cyct (Cytochrome c, testis-specific) in Xenopus tropicalis [Q6PBF4]

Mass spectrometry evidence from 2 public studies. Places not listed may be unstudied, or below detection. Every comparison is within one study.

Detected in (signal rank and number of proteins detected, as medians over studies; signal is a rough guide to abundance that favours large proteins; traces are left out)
- embryo; no. 600 of 1900 (1 study)
- toe tip; no. 1100 of 2300 (1 study)

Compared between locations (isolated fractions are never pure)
- clawless outer toe tips vs back skin, in Xenopus tropicalis: 4.3-fold higher (n=3)